## CELE_T04G9.4, L-aminoadipate-semialdehyde dehydrogenase-phosphopantetheinyl transferase in Caenorhabditis elegans

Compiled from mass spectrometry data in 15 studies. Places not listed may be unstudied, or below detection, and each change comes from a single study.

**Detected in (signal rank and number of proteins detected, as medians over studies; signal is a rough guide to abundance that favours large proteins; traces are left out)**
• larva [no. 1300 of 3300 (1 study)]
• dauer larva [no. 1400 of 3100 (1 study)]
• whole animal [no. 2100 of 5000 (3 studies, 2000 to 2200)]
• young adult [no. 2300 of 5200 (2 studies, 2200 to 2400)]
• whole body [no. 2600 of 5100 (4 studies, 1400 to 3000)]
• whole organism [no. 2800 of 5200 (2 studies, 2400 to 3300)]

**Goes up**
• adult day 5 vs adult day 1, in single whole adult Caenorhabditis elegans worms: 1.7x (n=11)

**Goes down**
• UV-B (60 mJ/cm2, 6 h) vs mock treatment, in whole L1 larvae of Caenorhabditis elegans (wild type N2): 1.6x (n=5)
• UV-B (60 mJ/cm2, 6 h) vs mock treatment, in whole L1 larvae of Caenorhabditis elegans lin-52(n771) mutants: 1.5x (n=5)

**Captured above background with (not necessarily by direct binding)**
• TurboID::PRG-1 pull-down vs TurboID::PIE-1 3'UTR control, in TurboID proximity-labelling pull-downs from adult Caenorhabditis elegans: 2.8x (n=3)